== Histone H4 (CTHT_0002990) in Chaetomium thermophilum ==

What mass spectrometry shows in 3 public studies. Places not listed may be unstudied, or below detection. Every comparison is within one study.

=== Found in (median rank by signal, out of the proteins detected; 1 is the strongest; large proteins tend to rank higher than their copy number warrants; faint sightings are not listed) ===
cultured cells [#330 of 5000 (1 study)]
mycelium [#590 of 3700 (1 study)]

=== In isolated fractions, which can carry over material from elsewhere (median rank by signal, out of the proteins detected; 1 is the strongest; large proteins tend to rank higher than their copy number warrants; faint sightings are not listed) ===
cultured cells, high-molecular-weight SEC fractions [#230 of 3000 (1 study)]